fbpB (Diacylglycerol acyltransferase/mycolyltransferase Ag85B), Mycobacterium tuberculosis

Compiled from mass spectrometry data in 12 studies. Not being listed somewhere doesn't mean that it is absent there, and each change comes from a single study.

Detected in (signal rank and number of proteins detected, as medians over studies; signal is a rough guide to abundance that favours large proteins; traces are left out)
• cultured cells; #250 of 2000 (11 studies, middle half 110 to 410)

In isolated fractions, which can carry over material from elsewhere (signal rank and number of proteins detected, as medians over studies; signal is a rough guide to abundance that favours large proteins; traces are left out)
• cultured cells, culture medium; #36 of 730 (1 study)

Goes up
• acid stress pH 4.5 vs pH 6.5 — culture filtrate of Mycobacterium tuberculosis clinical isolate S169 cultures — 3.4-fold (n=3)